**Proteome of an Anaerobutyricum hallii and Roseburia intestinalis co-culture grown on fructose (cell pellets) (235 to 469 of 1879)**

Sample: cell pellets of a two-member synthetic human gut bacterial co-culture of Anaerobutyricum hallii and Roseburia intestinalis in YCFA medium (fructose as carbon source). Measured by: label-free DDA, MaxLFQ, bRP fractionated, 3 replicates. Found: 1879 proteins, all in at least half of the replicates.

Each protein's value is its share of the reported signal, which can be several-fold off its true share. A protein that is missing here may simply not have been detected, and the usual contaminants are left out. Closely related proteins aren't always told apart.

| gene or accession | protein name | organism | amount (%) |
| --- | --- | --- | --- |
| WP_006858283.1 | glycosyl hydrolase | Roseburia intestinalis | 0.093 |
| WP_006857616.1 | hypothetical protein | Roseburia intestinalis | 0.093 |
| WP_006857765.1 | amino acid ABC transporter ATP-binding protein | Roseburia intestinalis | 0.093 |
| WP_021908149.1 | phosphate acetyltransferase |  | 0.092 |
| WP_006855233.1 | aminopeptidase | Roseburia intestinalis | 0.092 |
| WP_006855301.1 | ACP S-malonyltransferase | Roseburia intestinalis | 0.091 |
| WP_006855202.1 | RidA family protein |  | 0.09 |
| WP_006856056.1 | DNA-directed RNA polymerase subunit omega | Roseburia intestinalis | 0.09 |
| WP_006857851.1 | 50S ribosomal protein L15 |  | 0.09 |
| WP_006856628.1 | alpha-glucosidase | Roseburia intestinalis | 0.09 |
| WP_096240495.1 | PTS sorbitol transporter subunit IIB |  | 0.09 |
| WP_006859049.1 | DNA-directed RNA polymerase subunit beta | Roseburia intestinalis | 0.09 |
| WP_096239478.1 | 2,3-bisphosphoglycerate-independent phosphoglycerate mutase |  | 0.09 |
| EET59847.1 | LL-diaminopimelate aminotransferase | Marvinbryantia formatexigens | 0.09 |
| WP_006857868.1 | 50S ribosomal protein L3 | Roseburia intestinalis | 0.089 |
| WP_015520178.1 | preprotein translocase subunit YajC |  | 0.089 |
| WP_006857647.1 | Asp23/Gls24 family envelope stress response protein |  | 0.088 |
| WP_006855808.1 | dihydroorotate dehydrogenase | Roseburia intestinalis | 0.088 |
| WP_006858947.1 | chemotaxis protein CheW | Roseburia intestinalis | 0.086 |
| WP_006856887.1 | ROK family glucokinase | Roseburia intestinalis | 0.085 |
| WP_005349454.1 | glucose-1-phosphate adenylyltransferase | Anaerobutyricum hallii | 0.085 |
| WP_006858738.1 | aspartate-semialdehyde dehydrogenase | Roseburia intestinalis | 0.085 |
| WP_006857859.1 | 50S ribosomal protein L14 |  | 0.085 |
| WP_044998444.1 | beta-ketoacyl-ACP synthase II | Roseburia intestinalis | 0.085 |
| WP_006856248.1 | TerD family protein | Roseburia intestinalis | 0.083 |
| WP_021907832.1 | 50S ribosomal protein L16 |  | 0.082 |
| WP_015560359.1 | hypothetical protein | Roseburia intestinalis | 0.082 |
| WP_021908062.1 | 50S ribosomal protein L17 |  | 0.08 |
| EET59939.1 | pyruvate, phosphate dikinase | Marvinbryantia formatexigens | 0.08 |
| WP_044998978.1 | NADP-dependent malic enzyme | Roseburia intestinalis | 0.08 |
| WP_022113026.1 | RnfABCDGE type electron transport complex subunit D | Roseburia intestinalis | 0.08 |
| WP_006858156.1 | phosphoribosylformylglycinamidine synthase | Roseburia intestinalis | 0.08 |
| WP_022113009.1 | elongation factor G | Roseburia intestinalis | 0.08 |
| WP_005344024.1 | 30S ribosomal protein S6 |  | 0.079 |
| WP_005930552.1 | 30S ribosomal protein S7 |  | 0.078 |
| WP_006857364.1 | flagellin |  | 0.078 |
| WP_134523005.1 | cysteine desulfurase NifS | Roseburia intestinalis | 0.078 |
| WP_021906964.1 | ribose 5-phosphate isomerase B |  | 0.078 |
| CS2D02G322900.1 |  |  | 0.077 |
| WP_006856308.1 | phospho-sugar mutase | Roseburia intestinalis | 0.077 |
| WP_006858354.1 | hypothetical protein |  | 0.076 |
| WP_006857419.1 | ABC transporter substrate-binding protein | Roseburia intestinalis | 0.076 |
| WP_044998687.1 | 4-alpha-glucanotransferase | Roseburia intestinalis | 0.076 |
| WP_021906679.1 | carbamate kinase |  | 0.076 |
| WP_015520028.1 | carbamate kinase | Roseburia intestinalis | 0.076 |
| WP_006855607.1 | carbohydrate ABC transporter substrate-binding protein | Roseburia intestinalis | 0.074 |
| WP_006857482.1 | response regulator | Roseburia intestinalis | 0.074 |
| WP_006858836.1 | putative alpha amylase, catalytic domain protein | Roseburia intestinalis | 0.074 |
| WP_021907062.1 | iron-containing alcohol dehydrogenase |  | 0.074 |
| WP_006855877.1 | LCP family protein | Roseburia intestinalis | 0.073 |
| WP_015520425.1 | glutamate--tRNA ligase |  | 0.073 |
| WP_006856759.1 | FprA family A-type flavoprotein | Roseburia intestinalis | 0.073 |
| WP_021908150.1 | glycerol dehydrogenase |  | 0.073 |
| WP_118592161.1 | methyl-accepting chemotaxis protein | Roseburia intestinalis | 0.073 |
| WP_005344625.1 | 30S ribosomal protein S4 |  | 0.073 |
| WP_006857741.1 | protein jag |  | 0.072 |
| WP_044999254.1 | diaminopimelate epimerase | Roseburia intestinalis | 0.072 |
| WP_006858125.1 | DUF4867 family protein | Roseburia intestinalis | 0.072 |
| WP_006856172.1 | NADPH-dependent glutamate synthase | Roseburia intestinalis | 0.072 |
| WP_006855634.1 | sugar ABC transporter ATP-binding protein | Roseburia intestinalis | 0.071 |
| WP_096241603.1 | preprotein translocase subunit YajC |  | 0.071 |
| WP_096240734.1 | phosphoribosylformylglycinamidine cyclo-ligase | Anaerobutyricum hallii | 0.071 |
| WP_015559362.1 | hypothetical protein | Roseburia intestinalis | 0.071 |
| WP_006857452.1 | methyl-accepting chemotaxis protein | Roseburia intestinalis | 0.07 |
| WP_006859127.1 | glutamine--tRNA ligase/YqeY domain fusion protein | Roseburia intestinalis | 0.07 |
| WP_096240966.1 | phosphoribosylaminoimidazolesuccinocarboxamide synthase | Anaerobutyricum hallii | 0.069 |
| WP_005931805.1 | phosphate acetyltransferase | Faecalibacterium prausnitzii | 0.069 |
| WP_096239481.1 | ABC transporter substrate-binding protein | Anaerobutyricum hallii | 0.069 |
| WP_006857846.1 | translation initiation factor IF-1 |  | 0.068 |
| WP_005347560.1 | FAD-dependent oxidoreductase |  | 0.068 |
| WP_005933408.1 | phospho-sugar mutase | Faecalibacterium prausnitzii | 0.068 |
| WP_006856121.1 | MBL fold metallo-hydrolase | Roseburia intestinalis | 0.067 |
| WP_021906718.1 | IMP dehydrogenase |  | 0.067 |
| WP_006856187.1 | methyl-accepting chemotaxis protein |  | 0.066 |
| WP_006856418.1 | carbohydrate ABC transporter substrate-binding protein | Roseburia intestinalis | 0.066 |
| WP_006855342.1 | SPFH/Band 7/PHB domain protein |  | 0.066 |
| WP_096239525.1 | nickel-dependent lactate racemase | Anaerobutyricum hallii | 0.066 |
| WP_006857668.1 | septum site-determining protein MinD | Roseburia intestinalis | 0.066 |
| WP_044998851.1 | sucrose phosphorylase | Roseburia intestinalis | 0.066 |
| WP_082241340.1 | glycogen/starch/alpha-glucan phosphorylase | Roseburia intestinalis | 0.066 |
| WP_006858035.1 | electron transport complex subunit E | Roseburia intestinalis | 0.065 |
| WP_021907271.1 | basic amino acid ABC transporter substrate-binding protein | Anaerobutyricum hallii | 0.065 |
| WP_006855300.1 | 3-oxoacyl-[acyl-carrier-protein] reductase | Roseburia intestinalis | 0.065 |
| WP_005347529.1 | 30S ribosomal protein S19 |  | 0.065 |
| WP_006856279.1 | glucose-1-phosphate adenylyltransferase subunit GlgD |  | 0.065 |
| WP_021907023.1 | fructose-6-phosphate aldolase |  | 0.064 |
| WP_006857916.1 | lactonase family protein | Roseburia intestinalis | 0.064 |
| WP_021907941.1 | 50S ribosomal protein L31 |  | 0.064 |
| WP_096239402.1 | acetate kinase | Anaerobutyricum hallii | 0.063 |
| WP_022113042.1 | transcription termination/antitermination protein NusA | Roseburia intestinalis | 0.063 |
| WP_096239422.1 | rubrerythrin family protein | Anaerobutyricum hallii | 0.063 |
| WP_006857823.1 | co-chaperone GroES |  | 0.063 |
| WP_096241119.1 | adenylate kinase |  | 0.063 |
| WP_006858773.1 | UDP-N-acetylglucosamine pyrophosphorylase | Roseburia intestinalis | 0.063 |
| WP_006855610.1 | phospho-sugar mutase | Roseburia intestinalis | 0.062 |
| WP_015561452.1 | transketolase family protein | Roseburia intestinalis | 0.062 |
| WP_005345699.1 | 50S ribosomal protein L11 |  | 0.062 |
| WP_044998866.1 | dTDP-glucose 4,6-dehydratase | Roseburia intestinalis | 0.062 |
| WP_006855584.1 | carbohydrate ABC transporter substrate-binding protein | Roseburia intestinalis | 0.062 |
| WP_006856177.1 | bacteriohemerythrin | Roseburia intestinalis | 0.062 |
| CS2B02G340300.1 |  |  | 0.062 |
| WP_006858098.1 | transketolase | Roseburia intestinalis | 0.062 |
| WP_006857861.1 | 50S ribosomal protein L29 |  | 0.062 |
| WP_006856027.1 | fibronectin type III domain-containing protein | Roseburia intestinalis | 0.061 |
| WP_006858562.1 | cysteine--tRNA ligase | Roseburia intestinalis | 0.061 |
| WP_021908156.1 | iMP cyclohydrolase-like protein |  | 0.061 |
| WP_096239081.1 | phospho-sugar mutase | Anaerobutyricum hallii | 0.06 |
| WP_006857001.1 | hypothetical protein | Roseburia intestinalis | 0.06 |
| WP_006856956.1 | YbjQ family protein | Roseburia intestinalis | 0.06 |
| WP_021907830.1 | 50S ribosomal protein L22 |  | 0.059 |
| WP_096239214.1 | shikimate dehydrogenase | Anaerobutyricum hallii | 0.059 |
| WP_044998450.1 | hydratase | Roseburia intestinalis | 0.059 |
| WP_006856030.1 | DAK2 domain-containing protein | Roseburia intestinalis | 0.059 |
| WP_006858406.1 | argininosuccinate synthase | Roseburia intestinalis | 0.059 |
| WP_015522243.1 | Mrp/NBP35 family ATP-binding protein | Roseburia intestinalis | 0.059 |
| WP_006856192.1 | amidohydrolase | Roseburia intestinalis | 0.059 |
| WP_006855728.1 | 50S ribosomal protein L11 |  | 0.058 |
| WP_096240718.1 | carboxyl transferase | Anaerobutyricum hallii | 0.058 |
| WP_015561561.1 | 6-phosphofructokinase | Roseburia intestinalis | 0.058 |
| WP_006858336.1 | cytidylate kinase-like family protein | Roseburia intestinalis | 0.058 |
| WP_096239112.1 | branched-chain amino acid aminotransferase | Anaerobutyricum hallii | 0.058 |
| WP_006856994.1 | phosphoglycerate dehydrogenase | Roseburia intestinalis | 0.058 |
| WP_006856423.1 | oleate hydratase | Roseburia intestinalis | 0.058 |
| WP_021908115.1 | ribosome-associated translation inhibitor RaiA |  | 0.057 |
| WP_006855752.1 | 2-C-methyl-D-erythritol 2,4-cyclodiphosphate synthase | Roseburia intestinalis | 0.057 |
| WP_015559543.1 | dTDP-4-dehydrorhamnose reductase | Roseburia intestinalis | 0.057 |
| WP_006855870.1 | aminotransferase | Roseburia intestinalis | 0.057 |
| WP_021907833.1 | 50S ribosomal protein L29 | Anaerobutyricum hallii | 0.057 |
| WP_096239890.1 | electron transport complex subunit RsxC | Anaerobutyricum hallii | 0.057 |
| WP_006856247.1 | TerD family protein |  | 0.057 |
| WP_006858927.1 | translation initiation factor IF-3 | Roseburia intestinalis | 0.056 |
| WP_006856273.1 | ribose-phosphate pyrophosphokinase | Roseburia intestinalis | 0.056 |
| WP_134523226.1 | alanine--tRNA ligase | Roseburia intestinalis | 0.056 |
| WP_096239884.1 | adenylosuccinate synthase |  | 0.056 |
| WP_006856644.1 | glucose-1-phosphate cytidylyltransferase | Roseburia intestinalis | 0.056 |
| WP_006856062.1 | hypothetical protein | Roseburia intestinalis | 0.056 |
| WP_096241341.1 | UDP-glucose 4-epimerase GalE |  | 0.056 |
| WP_006858036.1 | RnfABCDGE type electron transport complex subunit G |  | 0.056 |
| WP_006857864.1 | 50S ribosomal protein L22 |  | 0.055 |
| WP_006857845.1 | 30S ribosomal protein S11 |  | 0.055 |
| WP_005344623.1 | 30S ribosomal protein S11 |  | 0.055 |
| WP_021908157.1 | phosphoribosylaminoimidazolecarboxamide formyltransferase |  | 0.055 |
| WP_021908165.1 | aspartate kinase |  | 0.055 |
| WP_006858153.1 | phosphoribosylaminoimidazolesuccinocarboxamide synthase | Roseburia intestinalis | 0.055 |
| WP_044999151.1 | carbon starvation protein A | Roseburia intestinalis | 0.054 |
| WP_006858578.1 | acyl-CoA thioesterase | Roseburia intestinalis | 0.054 |
| WP_021907262.1 | dihydroxy-acid dehydratase |  | 0.054 |
| WP_006856694.1 | phosphoglucosamine mutase | Roseburia intestinalis | 0.053 |
| WP_015521979.1 | rod shape-determining protein | Roseburia intestinalis | 0.053 |
| WP_005347537.1 | 50S ribosomal protein L14 |  | 0.053 |
| WP_006856643.1 | lipopolysaccharide biosynthesis protein RfbH | Roseburia intestinalis | 0.053 |
| WP_006858971.1 | ABC transporter permease subunit | Roseburia intestinalis | 0.053 |
| WP_044998651.1 | glucuronate isomerase | Roseburia intestinalis | 0.053 |
| WP_006856624.1 | carbohydrate ABC transporter permease | Roseburia intestinalis | 0.053 |
| WP_096239177.1 | diaminopimelate dehydrogenase | Anaerobutyricum hallii | 0.053 |
| WP_006856272.1 | hypothetical protein | Roseburia intestinalis | 0.053 |
| WP_006857008.1 | nucleotide exchange factor GrpE | Roseburia intestinalis | 0.053 |
| WP_096238994.1 | ornithine carbamoyltransferase |  | 0.053 |
| WP_096238992.1 | SPFH/Band 7/PHB domain protein |  | 0.053 |
| WP_021908168.1 | 50S ribosomal protein L20 |  | 0.053 |
| WP_006857934.1 | S-ribosylhomocysteine lyase | Roseburia intestinalis | 0.052 |
| WP_006855146.1 | glutamine-hydrolyzing GMP synthase | Roseburia intestinalis | 0.052 |
| WP_006857048.1 | ABC transporter ATP-binding protein |  | 0.052 |
| WP_118772939.1 | GTP-binding protein | Roseburia intestinalis | 0.052 |
| WP_006858029.1 | threonine synthase | Roseburia intestinalis | 0.051 |
| WP_021906394.1 | PTS glucitol/sorbitol transporter subunit IIA |  | 0.051 |
| WP_006856709.1 | preprotein translocase subunit SecA | Roseburia intestinalis | 0.051 |
| WP_006858709.1 | cytidylate kinase | Roseburia intestinalis | 0.051 |
| WP_006856512.1 | hypothetical protein | Roseburia intestinalis | 0.051 |
| WP_006855917.1 | DJ-1/PfpI family protein | Roseburia intestinalis | 0.051 |
| WP_021908273.1 | YebC/PmpR family DNA-binding transcriptional regulator |  | 0.051 |
| WP_006855335.1 | transcription elongation factor GreA | Roseburia intestinalis | 0.051 |
| WP_022113002.1 | xanthine phosphoribosyltransferase | Roseburia intestinalis | 0.05 |
| WP_006855945.1 | methyl-accepting chemotaxis protein | Roseburia intestinalis | 0.05 |
| WP_021907603.1 | peptidylprolyl isomerase |  | 0.05 |
| WP_006856689.1 | dTDP-4-dehydrorhamnose 3,5-epimerase | Roseburia intestinalis | 0.05 |
| WP_044999547.1 | aspartate carbamoyltransferase | Roseburia intestinalis | 0.05 |
| WP_006858535.1 | 50S ribosomal protein L19 |  | 0.05 |
| WP_006856943.1 | serine hydrolase | Roseburia intestinalis | 0.049 |
| WP_015560473.1 | UDP-glucose 4-epimerase GalE | Roseburia intestinalis | 0.049 |
| WP_006856483.1 | aldose 1-epimerase family protein |  | 0.049 |
| WP_006856969.1 | HlyD family efflux transporter periplasmic adaptor subunit | Roseburia intestinalis | 0.049 |
| WP_096240864.1 | hydratase | Anaerobutyricum hallii | 0.049 |
| WP_006858929.1 | 50S ribosomal protein L20 |  | 0.049 |
| WP_006858060.1 | translation initiation factor IF-2 | Roseburia intestinalis | 0.049 |
| WP_021907012.1 | O-acetylhomoserine aminocarboxypropyltransferase/cysteine synthase |  | 0.049 |
| WP_006856634.1 | 50S ribosomal protein L9 | Roseburia intestinalis | 0.048 |
| WP_006855825.1 | sugar kinase | Roseburia intestinalis | 0.048 |
| WP_134523479.1 | nitrous oxidase accessory protein | Roseburia intestinalis | 0.048 |
| WP_006855177.1 | carbamoyl phosphate synthase small subunit | Roseburia intestinalis | 0.048 |
| WP_006857771.1 | F0F1 ATP synthase subunit beta |  | 0.048 |
| WP_006856410.1 | GatB/YqeY domain-containing protein |  | 0.048 |
| WP_006857865.1 | 30S ribosomal protein S19 |  | 0.047 |
| WP_006856151.1 | adenylosuccinate synthase | Roseburia intestinalis | 0.047 |
| WP_021907108.1 | orotate phosphoribosyltransferase |  | 0.047 |
| WP_096239812.1 | FprA family A-type flavoprotein | Anaerobutyricum hallii | 0.047 |
| WP_006857863.1 | 30S ribosomal protein S3 | Roseburia intestinalis | 0.047 |
| WP_096241299.1 | BMC domain-containing protein | Anaerobutyricum hallii | 0.046 |
| WP_006856722.1 | ABC transporter substrate-binding protein | Roseburia intestinalis | 0.046 |
| WP_096239622.1 | cytidylate kinase-like family protein |  | 0.046 |
| WP_006856440.1 | ATP-dependent Clp protease ATP-binding subunit | Roseburia intestinalis | 0.046 |
| WP_134523033.1 | C69 family dipeptidase | Roseburia intestinalis | 0.045 |
| WP_022111725.1 | ornithine carbamoyltransferase | Roseburia intestinalis | 0.045 |
| WP_096240487.1 | NADPH-dependent glutamate synthase | Anaerobutyricum hallii | 0.045 |
| WP_006855234.1 | HPr(Ser) kinase/phosphatase | Roseburia intestinalis | 0.045 |
| WP_096238846.1 | Fe-S-containing hydro-lyase | Anaerobutyricum hallii | 0.045 |
| EET62369.1 | putative IMP dehydrogenase | Marvinbryantia formatexigens | 0.045 |
| WP_015520186.1 | dihydroxy-acid dehydratase |  | 0.044 |
| WP_006855176.1 | carbamoyl-phosphate synthase large subunit | Roseburia intestinalis | 0.044 |
| WP_006857002.1 | glycine--tRNA ligase | Roseburia intestinalis | 0.044 |
| WP_006857393.1 | methyl-accepting chemotaxis protein | Roseburia intestinalis | 0.044 |
| WP_006857939.1 | LL-diaminopimelate aminotransferase | Roseburia intestinalis | 0.044 |
| WP_006855297.1 | acetyl-CoA carboxylase carboxyl transferase subunit | Roseburia intestinalis | 0.044 |
| WP_021908347.1 | riboflavin synthase | Anaerobutyricum hallii | 0.044 |
| WP_096239185.1 | ABC transporter substrate-binding protein | Anaerobutyricum hallii | 0.044 |
| WP_006855269.1 | ATP synthase F1 subunit epsilon | Roseburia intestinalis | 0.044 |
| WP_015522301.1 | ribose 5-phosphate isomerase B | Roseburia intestinalis | 0.043 |
| WP_006858828.1 | anaerobic ribonucleoside-triphosphate reductase | Roseburia intestinalis | 0.043 |
| WP_096239360.1 | alpha-hydroxy-acid oxidizing protein |  | 0.043 |
| WP_006858960.1 | thioredoxin |  | 0.043 |
| WP_006858755.1 | leucine--tRNA ligase | Roseburia intestinalis | 0.043 |
| WP_044998875.1 | aspartate kinase | Roseburia intestinalis | 0.043 |
| WP_006856617.1 | 30S ribosomal protein S18 |  | 0.042 |
| WP_096241700.1 | DNA-directed RNA polymerase subunit beta |  | 0.042 |
| WP_096240479.1 | phosphoglycerate dehydrogenase |  | 0.042 |
| WP_096240281.1 | cysteine synthase A |  | 0.042 |
| WP_006859176.1 | peptide deformylase | Roseburia intestinalis | 0.042 |
| WP_006855729.1 | transcription termination/antitermination factor NusG |  | 0.042 |
| WP_006856183.1 | lactate utilization protein |  | 0.042 |
| WP_006858928.1 | 50S ribosomal protein L35 |  | 0.042 |
| WP_006855874.1 | trypsin-like serine protease | Roseburia intestinalis | 0.042 |
| FAEPRAA2165_01342 | Microbial anti-inflammatory molecule | Faecalibacterium duncaniae | 0.041 |
| WP_006858271.1 | extracellular solute-binding protein | Roseburia intestinalis | 0.041 |
| WP_006855186.1 | virion core protein | Roseburia intestinalis | 0.041 |
| WP_006856249.1 | cation-transporting P-type ATPase |  | 0.041 |